Title: Amuc_2037, Iron-sulfur cluster carrier protein in Akkermansia muciniphila

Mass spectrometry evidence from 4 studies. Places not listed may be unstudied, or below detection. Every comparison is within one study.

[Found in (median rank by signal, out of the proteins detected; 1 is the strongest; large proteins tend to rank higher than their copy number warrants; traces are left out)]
* cultured cells; #400 of 1100 (2 studies, 330 to 480)
* feces (Mus musculus with Bacteroides caecimuris with Akkermansia muciniphila); #2700 of 3900 (1 study)

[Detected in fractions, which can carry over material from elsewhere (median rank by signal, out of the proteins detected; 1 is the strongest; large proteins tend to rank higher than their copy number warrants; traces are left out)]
* cultured cells, extracellular vesicles; #110 of 1200 (1 study)

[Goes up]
* feces of gnotobiotic mice colonized with Bacteroides caecimuris | added Akkermansia muciniphila vs Bacteroides caecimuris alone, in Hsp60-deleted mice | quantified only in Hsp60 deletion, +Akkermansia (n=6)

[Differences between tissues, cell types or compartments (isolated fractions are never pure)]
* secreted fractions of Akkermansia muciniphila culture medium | extracellular vesicles vs EV-free supernatant | 3.7× higher (n=3)